Retinal sphingolipids in aged mice switched from a serine/glycine-depleted diet to a serine-supplemented diet

Male C57BL/6J mice were fed a diet lacking serine and glycine for 12 months. Some were then moved to a serine-supplemented diet for 4 months and compared with mice kept on the depleted diet, and retinal sphingolipids were measured by targeted LC-MS/MS. Low serine drives serine palmitoyltransferase to use alanine, which yields 1-deoxysphingolipids that cannot be converted into complex sphingolipids or degraded normally.

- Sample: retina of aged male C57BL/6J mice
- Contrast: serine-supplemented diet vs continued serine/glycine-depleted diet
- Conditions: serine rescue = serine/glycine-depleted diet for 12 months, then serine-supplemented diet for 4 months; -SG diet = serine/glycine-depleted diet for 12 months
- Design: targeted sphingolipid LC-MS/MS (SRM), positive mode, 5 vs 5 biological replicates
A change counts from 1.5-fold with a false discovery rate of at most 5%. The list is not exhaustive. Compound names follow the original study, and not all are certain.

Of 40 compounds tested, none was higher and 5 lower in “serine rescue” than in “-SG diet”.

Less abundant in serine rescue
- Cer 18:0;O/18:0 — 7.9×
- Cer 18:0;O/22:0 — 6.3×
- Cer 18:0;O/24:1 — 5.9×
- Cer 18:0;O/20:0 — 4.9×
- 1-Deoxysphinganine — 4×

Every lower row is a 1-deoxysphingolipid: 1-deoxysphinganine and its N-acylated deoxydihydroceramides with 18:0, 20:0, 22:0 and 24:1 chains.